## ADP-ribosylation factor (gsk3a), Xenopus tropicalis [Q5BJ34]

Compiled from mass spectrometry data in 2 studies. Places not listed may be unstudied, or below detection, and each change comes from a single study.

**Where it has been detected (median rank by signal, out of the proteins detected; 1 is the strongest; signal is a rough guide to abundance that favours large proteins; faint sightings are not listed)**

* back skin: #420 of 2100 (1 study)
* toe tip: #570 of 2300 (1 study)
* toe tip with claw: #770 of 2100 (1 study)

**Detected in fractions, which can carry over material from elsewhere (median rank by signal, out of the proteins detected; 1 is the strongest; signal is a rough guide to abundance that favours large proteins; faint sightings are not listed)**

* skin, stratum corneum: #240 of 1200 (1 study)

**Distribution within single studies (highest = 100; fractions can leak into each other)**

* back skin 100, toe tip 66, toe tip with claw 42

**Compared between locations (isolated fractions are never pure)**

* clawed inner toe tips vs back skin — Xenopus tropicalis — 2.4x lower (n=3)